== Protein abundance in human DLD-1 colorectal cancer cells treated with DMSO vehicle (rows 1–423 of 3810) ==

DLD-1 is a human colorectal adenocarcinoma cell line. Here the cells received only the DMSO vehicle for 48 hours and served as the untreated reference in an experiment testing the plant alkaloid berberine. Whole-cell lysates were digested with trypsin and measured by label-free LC-MS/MS.

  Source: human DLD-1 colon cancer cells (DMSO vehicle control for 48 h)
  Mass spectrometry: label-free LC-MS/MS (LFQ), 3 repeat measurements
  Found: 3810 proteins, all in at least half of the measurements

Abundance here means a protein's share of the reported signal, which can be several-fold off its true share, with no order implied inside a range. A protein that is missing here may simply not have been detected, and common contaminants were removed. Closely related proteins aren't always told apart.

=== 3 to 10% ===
Keratin, type II cytoskeletal 8 (KRT8) [P05787].

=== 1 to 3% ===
Actin, cytoplasmic 2 (ACTG1) [P63261]; Elongation factor 1-alpha 1 (EEF1A1) [P68104]; Alpha-enolase (ENO1) [P06733]; Glyceraldehyde-3-phosphate dehydrogenase (GAPDH) [P04406]; Histone H2A type 2-C (H2AC20/H2AC18/H2AC14/…) [Q16777]; Histone H2B type 1-D (H2BC5) [P58876]; Histone H3.3 (H3-3A) [P84243]; Histone H4 (H4C1) [P62805]; Heat shock protein HSP 90-beta (HSP90AB1) [P08238]; Heat shock cognate 71 kDa protein (HSPA8) [P11142]; Keratin, type I cytoskeletal 18 (KRT18) [P05783]; Pyruvate kinase PKM (PKM) [P14618].

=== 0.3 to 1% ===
Neuroblast differentiation-associated protein AHNAK (AHNAK) [Q09666]; Fructose-bisphosphate aldolase A (ALDOA) [P04075]; Annexin A2 (ANXA2/ANXA2P2) [P07355]; Cofilin-1 (CFL1) [P23528]; Exportin-2 (CSE1L) [P55060]; Elongation factor 2 (EEF2) [P13639]; Filamin-A (FLNA) [P21333]; Histone H1.4 (H1-4) [P10412]; Heterogeneous nuclear ribonucleoprotein A1 (HNRNPA1/HNRNPA1L2) [P09651]; Heterogeneous nuclear ribonucleoproteins A2/B1 (HNRNPA2B1) [P22626]; Heterogeneous nuclear ribonucleoprotein K (HNRNPK) [P61978]; Heat shock protein HSP 90-alpha (HSP90AA1) [P07900]; Endoplasmin (HSP90B1) [P14625]; Endoplasmic reticulum chaperone BiP (HSPA5) [P11021]; 60 kDa heat shock protein, mitochondrial (HSPD1) [P10809]; Keratin, type I cytoskeletal 19 (KRT19) [P08727]; L-lactate dehydrogenase A chain (LDHA) [P00338]; L-lactate dehydrogenase B chain (LDHB) [P07195]; Myosin-9 (MYH9) [P35579]; Nucleolin (NCL) [P19338].
Nucleophosmin (NPM1) [P06748]; Profilin-1 (PFN1) [P07737]; Plectin (PLEC) [Q15149]; Peptidyl-prolyl cis-trans isomerase A (PPIA) [P62937]; Peroxiredoxin-1 (PRDX1) [Q06830]; Ubiquitin-ribosomal protein eS31 fusion protein (RPS27A/UBA52/UBB/…) [P62979]; Spectrin alpha chain, non-erythrocytic 1 (SPTAN1) [Q13813]; Spectrin beta chain, non-erythrocytic 1 (SPTBN1) [Q01082]; Triosephosphate isomerase (TPI1) [P60174]; Tubulin alpha-1B chain (TUBA1B) [P68363]; Tubulin beta-4B chain (TUBB4B) [P68371]; 14-3-3 protein epsilon (YWHAE) [P62258]; 14-3-3 protein zeta/delta (YWHAZ) [P63104].

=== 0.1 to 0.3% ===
Actin, alpha cardiac muscle 1 (ACTC1/ACTG2/ACTA2) [P68032]; Alpha-actinin-4 (ACTN4) [O43707]; ATP synthase F(1) complex subunit alpha, mitochondrial (ATP5F1A) [P25705]; ATP synthase F(1) complex subunit beta, mitochondrial (ATP5F1B) [P06576]; Calmodulin-3 (CALM3/CALM2/CALM1) [P0DP25]; Calreticulin (CALR) [P27797]; Calnexin (CANX) [P27824]; Adenylyl cyclase-associated protein 1 (CAP1) [Q01518]; T-complex protein 1 subunit beta (CCT2) [P78371]; T-complex protein 1 subunit gamma (CCT3) [P49368]; T-complex protein 1 subunit delta (CCT4) [P50991]; T-complex protein 1 subunit epsilon (CCT5) [P48643]; T-complex protein 1 subunit zeta (CCT6A) [P40227]; T-complex protein 1 subunit eta (CCT7) [Q99832]; T-complex protein 1 subunit theta (CCT8) [P50990]; Clathrin heavy chain 1 (CLTC) [Q00610]; Spliceosome RNA helicase DDX39B (DDX39B) [Q13838]; Probable ATP-dependent RNA helicase DDX5 (DDX5) [P17844]; Cytoplasmic dynein 1 heavy chain 1 (DYNC1H1) [Q14204].
Elongation factor 1-delta (EEF1D) [P29692]; Eukaryotic initiation factor 4A-I (EIF4A1) [P60842]; Eukaryotic translation initiation factor 5A-1 (EIF5A/EIF5AL1) [P63241]; Bifunctional glutamate/proline--tRNA ligase (EPRS1) [P07814]; Ezrin (EZR) [P15311]; Fatty acid synthase (FASN) [P49327]; Filamin-B (FLNB) [O75369]; Neutral alpha-glucosidase AB (GANAB) [Q14697]; Glucose-6-phosphate isomerase (GPI) [P06744]; Glutathione S-transferase P (GSTP1) [P09211]; High mobility group protein B1 (HMGB1/HMGB1P1) [P09429]; Heterogeneous nuclear ribonucleoprotein A3 (HNRNPA3) [P51991]; Heterogeneous nuclear ribonucleoproteins C1/C2 (HNRNPC) [P07910]; Heterogeneous nuclear ribonucleoprotein H (HNRNPH1) [P31943]; Heterogeneous nuclear ribonucleoprotein L (HNRNPL) [P14866]; Heterogeneous nuclear ribonucleoprotein M (HNRNPM) [P52272]; Heterogeneous nuclear ribonucleoprotein U (HNRNPU) [Q00839]; Heat shock 70 kDa protein 1B (HSPA1B/HSPA1A) [P0DMV9]; Heat shock 70 kDa protein 4 (HSPA4) [P34932].
Stress-70 protein, mitochondrial (HSPA9) [P38646]; Heat shock protein beta-1 (HSPB1) [P04792]; 10 kDa heat shock protein, mitochondrial (HSPE1) [P61604]; Heat shock protein 105 kDa (HSPH1) [Q92598]; Interleukin enhancer-binding factor 3 (ILF3) [Q12906]; Inosine-5'-monophosphate dehydrogenase 2 (IMPDH2) [P12268]; Galectin-3 (LGALS3) [P17931]; Prelamin-A/C (LMNA) [P02545]; Lamin-B1 (LMNB1) [P20700]; Leucine-rich PPR motif-containing protein, mitochondrial (LRPPRC) [P42704]; Matrin-3 (MATR3) [P43243]; Malate dehydrogenase, mitochondrial (MDH2) [P40926]; Macrophage migration inhibitory factor (MIF) [P14174]; C-1-tetrahydrofolate synthase, cytoplasmic (MTHFD1) [P11586]; Nucleosome assembly protein 1-like 1 (NAP1L1) [P55209]; Nucleoside diphosphate kinase B (NME2) [P22392]; Non-POU domain-containing octamer-binding protein (NONO) [Q15233]; Protein disulfide-isomerase (P4HB) [P07237]; Proliferation-associated protein 2G4 (PA2G4) [Q9UQ80].
Polyadenylate-binding protein 1 (PABPC1) [P11940]; Proliferating cell nuclear antigen (PCNA) [P12004]; Protein disulfide-isomerase A3 (PDIA3) [P30101]; Protein disulfide-isomerase A4 (PDIA4) [P13667]; Protein disulfide-isomerase A6 (PDIA6) [Q15084]; Phosphatidylethanolamine-binding protein 1 (PEBP1) [P30086]; Phosphoglycerate mutase 1 (PGAM1) [P18669]; Phosphoglycerate kinase 1 (PGK1) [P00558]; Inorganic pyrophosphatase (PPA1) [Q15181]; Peptidyl-prolyl cis-trans isomerase B (PPIB) [P23284]; Peroxiredoxin-2 (PRDX2) [P32119]; Peroxiredoxin-6 (PRDX6) [P30041]; DNA-dependent protein kinase catalytic subunit (PRKDC) [P78527]; Polypyrimidine tract-binding protein 1 (PTBP1) [P26599]; Prothymosin alpha (PTMA) [P06454]; Small ribosomal subunit protein RACK1 (RACK1) [P63244]; GTP-binding nuclear protein Ran (RAN) [P62826]; Large ribosomal subunit protein eL13 (RPL13) [P26373]; Large ribosomal subunit protein eL18 (RPL18) [Q07020].
Large ribosomal subunit protein uL3 (RPL3) [P39023]; Large ribosomal subunit protein uL4 (RPL4) [P36578]; Large ribosomal subunit protein uL18 (RPL5) [P46777]; Large ribosomal subunit protein eL6 (RPL6) [Q02878]; Large ribosomal subunit protein uL30 (RPL7) [P18124]; Large ribosomal subunit protein eL8 (RPL7A) [P62424]; Large ribosomal subunit protein uL10 (RPLP0/RPLP0P6) [P05388]; Large ribosomal subunit protein P2 (RPLP2) [P05387]; Small ribosomal subunit protein uS17 (RPS11) [P62280]; Small ribosomal subunit protein eS12 (RPS12) [P25398]; Small ribosomal subunit protein uS13 (RPS18) [P62269]; Small ribosomal subunit protein eS19 (RPS19) [P39019]; Small ribosomal subunit protein uS5 (RPS2) [P15880]; Small ribosomal subunit protein uS3 (RPS3) [P23396]; Small ribosomal subunit protein eS1 (RPS3A) [P61247]; Small ribosomal subunit protein eS4, X isoform (RPS4X) [P62701]; Small ribosomal subunit protein eS7 (RPS7) [P62081]; Small ribosomal subunit protein eS8 (RPS8) [P62241]; Small ribosomal subunit protein uS4 (RPS9) [P46781].
Small ribosomal subunit protein uS2 (RPSA) [P08865]; SERPINE1 mRNA-binding protein 1 (SERBP1) [Q8NC51]; Protein SET (SET/SETSIP) [Q01105]; 14-3-3 protein sigma (SFN) [P31947]; Splicing factor, proline- and glutamine-rich (SFPQ) [P23246]; ADP/ATP translocase 3 (SLC25A6) [P12236]; Superoxide dismutase [Cu-Zn] (SOD1) [P00441]; Lupus La protein (SSB) [P05455]; Stress-induced-phosphoprotein 1 (STIP1) [P31948]; Heterogeneous nuclear ribonucleoprotein Q (SYNCRIP) [O60506]; Transaldolase (TALDO1) [P37837]; T-complex protein 1 subunit alpha (TCP1) [P17987]; Transketolase (TKT) [P29401]; Talin-1 (TLN1) [Q9Y490]; Tropomyosin alpha-4 chain (TPM4) [P67936]; Translationally-controlled tumor protein (TPT1) [P13693]; Transcription intermediary factor 1-beta (TRIM28) [Q13263]; Tubulin beta chain (TUBB) [P07437]; Tubulin beta-6 chain (TUBB6) [Q9BUF5].
Elongation factor Tu, mitochondrial (TUFM) [P49411]; Thioredoxin (TXN) [P10599]; Ubiquitin-like modifier-activating enzyme 1 (UBA1) [P22314]; UDP-glucose 6-dehydrogenase (UGDH) [O60701]; Vinculin (VCL) [P18206]; Transitional endoplasmic reticulum ATPase (VCP) [P55072]; Non-selective voltage-gated ion channel VDAC1 (VDAC1) [P21796]; X-ray repair cross-complementing protein 5 (XRCC5) [P13010]; X-ray repair cross-complementing protein 6 (XRCC6) [P12956].

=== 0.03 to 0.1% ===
ATP-binding cassette sub-family E member 1 (ABCE1) [P61221]; 3-ketoacyl-CoA thiolase, mitochondrial (ACAA2) [P42765]; ATP-citrate synthase (ACLY) [P53396]; Anterior gradient protein 2 homolog (AGR2) [O95994]; Adenosylhomocysteinase (AHCY) [P23526]; Adenylate kinase 2, mitochondrial (AK2) [P54819]; THO complex subunit 4 (ALYREF) [Q86V81]; Acidic leucine-rich nuclear phosphoprotein 32 family member A (ANP32A) [P39687]; Annexin A1 (ANXA1) [P04083]; Annexin A11 (ANXA11) [P50995]; Annexin A3 (ANXA3) [P12429]; Annexin A4 (ANXA4) [P09525]; Annexin A5 (ANXA5) [P08758]; ADP-ribosylation factor 1 (ARF1/ARF3) [P84077]; Rho GDP-dissociation inhibitor 1 (ARHGDIA) [P52565]; Bifunctional purine biosynthesis protein ATIC (ATIC) [P31939]; Sodium/potassium-transporting ATPase subunit alpha-1 (ATP1A1) [P05023]; Barrier-to-autointegration factor (BANF1) [O75531]; Complement component 1 Q subcomponent-binding protein, mitochondrial (C1QBP) [Q07021]; Calcyclin-binding protein (CACYBP) [Q9HB71]; Calumenin (CALU) [O43852]; Cullin-associated NEDD8-dissociated protein 1 (CAND1) [Q86VP6]; Calpain-1 catalytic subunit (CAPN1) [P07384]; Caprin-1 (CAPRIN1) [Q14444]; Chromobox protein homolog 3 (CBX3) [Q13185]; Chloride intracellular channel protein 1 (CLIC1) [O00299]; Oxygen-dependent coproporphyrinogen-III oxidase, mitochondrial (CPOX) [P36551].
Cysteine and glycine-rich protein 1 (CSRP1) [P21291]; Cystatin-B (CSTB) [P04080]; Catenin alpha-1 (CTNNA1) [P35221]; Catenin beta-1 (CTNNB1) [P35222]; Catenin delta-1 (CTNND1) [O60716]; Cathepsin D (CTSD) [P07339]; Src substrate cortactin (CTTN) [Q14247]; Aspartate--tRNA ligase, cytoplasmic (DARS1) [P14868]; ATP-dependent RNA helicase DDX1 (DDX1) [Q92499]; Probable ATP-dependent RNA helicase DDX17 (DDX17) [Q92841]; Nucleolar RNA helicase 2 (DDX21) [Q9NR30]; ATP-dependent RNA helicase DDX3X (DDX3X) [O00571]; ATP-dependent RNA helicase DDX54 (DDX54) [Q8TDD1]; 2,4-dienoyl-CoA reductase [(3E)-enoyl-CoA-producing], mitochondrial (DECR1) [Q16698]; ATP-dependent RNA helicase A (DHX9) [Q08211]; Dihydropyrimidinase-related protein 2 (DPYSL2) [Q16555]; Desmoplakin (DSP) [P15924]; Enoyl-CoA hydratase, mitochondrial (ECHS1) [P30084]; Elongation factor 1-beta (EEF1B2) [P24534]; Elongation factor 1-gamma (EEF1G) [P26641]; 116 kDa U5 small nuclear ribonucleoprotein component (EFTUD2) [Q15029]; Eukaryotic translation initiation factor 2 subunit 1 (EIF2S1) [P05198]; Eukaryotic translation initiation factor 2 subunit 2 (EIF2S2) [P20042]; Eukaryotic translation initiation factor 2 subunit 3 (EIF2S3/EIF2S3B) [P41091]; Eukaryotic translation initiation factor 3 subunit A (EIF3A) [Q14152]; Eukaryotic translation initiation factor 3 subunit B (EIF3B) [P55884]; Eukaryotic translation initiation factor 3 subunit C (EIF3C/EIF3CL) [Q99613].
Eukaryotic initiation factor 4A-III (EIF4A3) [P38919]; Eukaryotic translation initiation factor 4 gamma 1 (EIF4G1) [Q04637]; Eukaryotic translation initiation factor 4H (EIF4H) [Q15056]; Echinoderm microtubule-associated protein-like 4 (EML4) [Q9HC35]; Epithelial cell adhesion molecule (EPCAM) [P16422]; Epidermal growth factor receptor kinase substrate 8-like protein 2 (EPS8L2) [Q9H6S3]; Endoplasmic reticulum resident protein 29 (ERP29) [P30040]; Eukaryotic peptide chain release factor subunit 1 (ETF1) [P62495]; Electron transfer flavoprotein subunit alpha, mitochondrial (ETFA) [P13804]; Fatty acid-binding protein 5 (FABP5) [Q01469]; rRNA 2'-O-methyltransferase fibrillarin (FBL) [P22087]; Fumarate hydratase, mitochondrial (FH) [P07954]; Peptidyl-prolyl cis-trans isomerase FKBP4 (FKBP4) [Q02790]; Ras GTPase-activating protein-binding protein 1 (G3BP1) [Q13283]; Glucose-6-phosphate 1-dehydrogenase (G6PD) [P11413]; Glycine--tRNA ligase (GARS1) [P41250]; Trifunctional purine biosynthetic protein adenosine-3 (GART) [P22102]; Stalled ribosome sensor GCN1 (GCN1) [Q92616]; Rab GDP dissociation inhibitor beta (GDI2) [P50395]; Glutamine--fructose-6-phosphate aminotransferase [isomerizing] 1 (GFPT1) [Q06210]; Lactoylglutathione lyase (GLO1) [Q04760]; Glutamate dehydrogenase 1, mitochondrial (GLUD1/GLUD2) [P00367]; GMP synthase [glutamine-hydrolyzing] (GMPS) [P49915]; Aspartate aminotransferase, mitochondrial (GOT2) [P00505]; Glutathione S-transferase Mu 3 (GSTM3) [P21266]; Histone H1.5 (H1-5) [P16401]; Histone H2B type 2-E (H2BC21/H2BC11/H2BC3/…) [Q16778].
Hepatoma-derived growth factor (HDGF) [P51858]; Vigilin (HDLBP) [Q00341]; High mobility group protein B2 (HMGB2) [P26583]; Heterogeneous nuclear ribonucleoprotein A0 (HNRNPA0) [Q13151]; Heterogeneous nuclear ribonucleoprotein A/B (HNRNPAB) [Q99729]; Heterogeneous nuclear ribonucleoprotein D0 (HNRNPD) [Q14103]; Heterogeneous nuclear ribonucleoprotein D-like (HNRNPDL) [O14979]; Heterogeneous nuclear ribonucleoprotein F (HNRNPF) [P52597]; Heterogeneous nuclear ribonucleoprotein R (HNRNPR) [O43390]; Heat shock 70 kDa protein 6 (HSPA6/HSPA7) [P17066]; E3 ubiquitin-protein ligase HUWE1 (HUWE1) [Q7Z6Z7]; Hypoxia up-regulated protein 1 (HYOU1) [Q9Y4L1]; Isoleucine--tRNA ligase, cytoplasmic (IARS1) [P41252]; Isocitrate dehydrogenase [NADP] cytoplasmic (IDH1) [O75874]; Interleukin enhancer-binding factor 2 (ILF2) [Q12905]; MICOS complex subunit MIC60 (IMMT) [Q16891]; Importin-5 (IPO5) [O00410]; Importin-7 (IPO7) [O95373]; Ras GTPase-activating-like protein IQGAP1 (IQGAP1) [P46940]; Far upstream element-binding protein 2 (KHSRP) [Q92945]; Kinesin-1 heavy chain (KIF5B) [P33176]; Importin subunit beta-1 (KPNB1) [Q14974]; LIM and SH3 domain protein 1 (LASP1) [Q14847]; Lamin-B2 (LMNB2) [Q03252]; Core histone macro-H2A.1 (MACROH2A1) [O75367]; Microtubule-associated protein 4 (MAP4) [P27816]; DNA replication licensing factor MCM2 (MCM2) [P49736].
DNA replication licensing factor MCM3 (MCM3) [P25205]; DNA replication licensing factor MCM4 (MCM4) [P33991]; DNA replication licensing factor MCM6 (MCM6) [Q14566]; DNA replication licensing factor MCM7 (MCM7) [P33993]; Malate dehydrogenase, cytoplasmic (MDH1) [P40925]; Proliferation marker protein Ki-67 (MKI67) [P46013]; Myosin regulatory light chain 12A (MYL12A/MYL12B) [P19105]; Myosin light polypeptide 6 (MYL6) [P60660]; Nascent polypeptide-associated complex subunit alpha, muscle-specific form (NACA) [E9PAV3]; Nucleosome assembly protein 1-like 4 (NAP1L4) [Q99733]; Asparagine--tRNA ligase, cytoplasmic (NARS1) [O43776]; Nuclear autoantigenic sperm protein (NASP) [P49321]; Nucleoside diphosphate kinase A (NME1) [P15531]; Nucleolar and coiled-body phosphoprotein 1 (NOLC1) [Q14978]; Nuclear migration protein nudC (NUDC) [Q9Y266]; Diphosphoinositol polyphosphate phosphohydrolase NUDT4B (NUDT4B) [A0A024RBG1]; Nuclear mitotic apparatus protein 1 (NUMA1) [Q14980]; Obg-like ATPase 1 (OLA1) [Q9NTK5]; Bifunctional phosphoribosylaminoimidazole carboxylase/phosphoribosylaminoimidazole succinocarboxamide synthetase (PAICS) [P22234]; Parkinson disease protein 7 (PARK7) [Q99497]; Poly [ADP-ribose] polymerase 1 (PARP1) [P09874]; Poly(rC)-binding protein 1 (PCBP1) [Q15365]; Poly(rC)-binding protein 2 (PCBP2) [Q15366]; Programmed cell death 6-interacting protein (PDCD6IP) [Q8WUM4]; 6-phosphogluconate dehydrogenase, decarboxylating (PGD) [P52209]; Prohibitin 1 (PHB1) [P35232]; Prohibitin-2 (PHB2) [Q99623].
D-3-phosphoglycerate dehydrogenase (PHGDH) [O43175]; Purine nucleoside phosphorylase (PNP) [P00491]; Serine/threonine-protein phosphatase 2A 65 kDa regulatory subunit A alpha isoform (PPP2R1A) [P30153]; Peroxiredoxin-5, mitochondrial (PRDX5) [P30044]; Glucosidase 2 subunit beta (PRKCSH) [P14314]; Pre-mRNA-processing-splicing factor 8 (PRPF8) [Q6P2Q9]; Phosphoserine aminotransferase (PSAT1) [Q9Y617]; Proteasome subunit alpha type-1 (PSMA1) [P25786]; Proteasome subunit alpha type-4 (PSMA4) [P25789]; Proteasome subunit alpha type-5 (PSMA5) [P28066]; Proteasome subunit alpha type-6 (PSMA6) [P60900]; Proteasome subunit alpha type-7 (PSMA7) [O14818]; 26S proteasome regulatory subunit 7 (PSMC2) [P35998]; 26S proteasome regulatory subunit 6A (PSMC3) [P17980]; 26S proteasome regulatory subunit 6B (PSMC4) [P43686]; 26S proteasome regulatory subunit 8 (PSMC5) [P62195]; 26S proteasome regulatory subunit 10B (PSMC6) [P62333]; 26S proteasome non-ATPase regulatory subunit 1 (PSMD1) [Q99460]; 26S proteasome non-ATPase regulatory subunit 11 (PSMD11) [O00231]; Proteasome activator complex subunit 1 (PSME1) [Q06323]; Prostaglandin E synthase 3 (PTGES3) [Q15185]; Glutamine--tRNA ligase (QARS1) [P47897]; Ras-related protein Rab-1A (RAB1A) [P62820]; UV excision repair protein RAD23 homolog B (RAD23B) [P54727]; Ran-specific GTPase-activating protein (RANBP1) [P43487]; Arginine--tRNA ligase, cytoplasmic (RARS1) [P54136]; Histone-binding protein RBBP4 (RBBP4) [Q09028].
RNA-binding motif protein, X chromosome (RBMX) [P38159]; Reticulocalbin-1 (RCN1) [Q15293]; Ribonuclease inhibitor (RNH1) [P13489]; Large ribosomal subunit protein uL16 (RPL10) [P27635]; Large ribosomal subunit protein uL1 (RPL10A) [P62906]; Large ribosomal subunit protein uL5 (RPL11) [P62913]; Large ribosomal subunit protein uL11 (RPL12) [P30050]; Large ribosomal subunit protein uL13 (RPL13A) [P40429]; Large ribosomal subunit protein eL14 (RPL14) [P50914]; Large ribosomal subunit protein eL15 (RPL15) [P61313]; Large ribosomal subunit protein uL22 (RPL17) [P18621]; Large ribosomal subunit protein eL20 (RPL18A) [Q02543]; Large ribosomal subunit protein eL19 (RPL19) [P84098]; Large ribosomal subunit protein eL21 (RPL21) [P46778]; Large ribosomal subunit protein eL22 (RPL22) [P35268]; Large ribosomal subunit protein uL14 (RPL23) [P62829]; Large ribosomal subunit protein uL23 (RPL23A) [P62750]; Large ribosomal subunit protein eL24 (RPL24) [P83731]; Large ribosomal subunit protein uL24 (RPL26) [P61254]; Large ribosomal subunit protein eL27 (RPL27) [P61353]; Large ribosomal subunit protein uL15 (RPL27A) [P46776]; Large ribosomal subunit protein eL28 (RPL28) [P46779]; Large ribosomal subunit protein eL30 (RPL30) [P62888]; Large ribosomal subunit protein eL31 (RPL31) [P62899]; Large ribosomal subunit protein eL32 (RPL32) [P62910]; Large ribosomal subunit protein eL34 (RPL34) [P49207]; Large ribosomal subunit protein uL29 (RPL35) [P42766].
Large ribosomal subunit protein eL33 (RPL35A) [P18077]; Large ribosomal subunit protein eL36 (RPL36) [Q9Y3U8]; Large ribosomal subunit protein uL2 (RPL8) [P62917]; Large ribosomal subunit protein uL6 (RPL9) [P32969]; Large ribosomal subunit protein P1 (RPLP1) [P05386]; Dolichyl-diphosphooligosaccharide--protein glycosyltransferase subunit 1 (RPN1) [P04843]; Small ribosomal subunit protein eS10 (RPS10) [P46783]; Small ribosomal subunit protein uS15 (RPS13) [P62277]; Small ribosomal subunit protein uS11 (RPS14) [P62263]; Small ribosomal subunit protein uS8 (RPS15A) [P62244]; Small ribosomal subunit protein uS9 (RPS16) [P62249]; Small ribosomal subunit protein eS17 (RPS17) [P08708]; Small ribosomal subunit protein uS10 (RPS20) [P60866]; Small ribosomal subunit protein eS21 (RPS21) [P63220]; Small ribosomal subunit protein uS12 (RPS23) [P62266]; Small ribosomal subunit protein eS25 (RPS25) [P62851]; Small ribosomal subunit protein eS26 (RPS26/RPS26P11) [P62854]; Small ribosomal subunit protein uS7 (RPS5) [P46782]; Small ribosomal subunit protein eS6 (RPS6) [P62753]; Ribosome-binding protein 1 (RRBP1) [Q9P2E9]; RNA-splicing ligase RtcB homolog (RTCB) [Q9Y3I0]; RuvB-like 1 (RUVBL1) [Q9Y265]; RuvB-like 2 (RUVBL2) [Q9Y230]; Septin-9 (SEPTIN9) [Q9UHD8]; Splicing factor 3B subunit 1 (SF3B1) [O75533]; Serine hydroxymethyltransferase, mitochondrial (SHMT2) [P34897]; Solute carrier family 12 member 2 (SLC12A2) [P55011].
Amino acid transporter heavy chain SLC3A2 (SLC3A2) [P08195]; Staphylococcal nuclease domain-containing protein 1 (SND1) [Q7KZF4]; U5 small nuclear ribonucleoprotein 200 kDa helicase (SNRNP200) [O75643]; Small nuclear ribonucleoprotein Sm D3 (SNRPD3) [P62318]; Signal recognition particle 14 kDa protein (SRP14) [P37108]; Signal recognition particle subunit SRP72 (SRP72) [O76094]; Serine/arginine-rich splicing factor 1 (SRSF1) [Q07955]; Serine/arginine-rich splicing factor 7 (SRSF7) [Q16629]; FACT complex subunit SSRP1 (SSRP1) [Q08945]; Hsc70-interacting protein (ST13/ST13P4/ST13P5) [P50502]; Serine-threonine kinase receptor-associated protein (STRAP) [Q9Y3F4]; Activated RNA polymerase II transcriptional coactivator p15 (SUB1) [P53999]; FACT complex subunit SPT16 (SUPT16H) [Q9Y5B9]; Transgelin-2 (TAGLN2) [P37802]; Threonine--tRNA ligase 1, cytoplasmic (TARS1) [P26639]; Tubulin-specific chaperone A (TBCA) [O75347]; Lamina-associated polypeptide 2, isoform alpha (TMPO) [P42166]; DNA topoisomerase 1 (TOP1) [P11387]; Tropomyosin alpha-3 chain (TPM3) [P06753]; Nucleoprotein TPR (TPR) [P12270]; Heat shock protein 75 kDa, mitochondrial (TRAP1) [Q12931]; Tubulin beta-2B chain (TUBB2B/TUBB2A) [Q9BVA1]; Tubulin beta-8 chain (TUBB8/TUBB8B) [Q3ZCM7]; Thioredoxin domain-containing protein 5 (TXNDC5) [Q8NBS9]; Thioredoxin reductase 1, cytoplasmic (TXNRD1) [Q16881]; Splicing factor U2AF 65 kDa subunit (U2AF2) [P26368]; UTP--glucose-1-phosphate uridylyltransferase (UGP2) [Q16851].
Cytochrome b-c1 complex subunit 2, mitochondrial (UQCRC2) [P22695]; Valine--tRNA ligase (VARS1) [P26640]; Non-selective voltage-gated ion channel VDAC2 (VDAC2) [P45880]; WD repeat-containing protein 1 (WDR1) [O75083]; Exportin-1 (XPO1) [O14980]; Tyrosine--tRNA ligase, cytoplasmic (YARS1) [P54577]; Y-box-binding protein 1 (YBX1) [P67809]; Y-box-binding protein 3 (YBX3) [P16989]; 14-3-3 protein beta/alpha (YWHAB) [P31946]; 14-3-3 protein gamma (YWHAG) [P61981]; 14-3-3 protein theta (YWHAQ) [P27348].

Keratins 8 and 18, the intermediate-filament pair typical of simple epithelia, and keratin 19 rank near the top alongside actin, histones, glycolytic enzymes and heat shock chaperones. That is the expected make-up of an epithelial carcinoma line. The three replicates are repeated measurements of a single culture.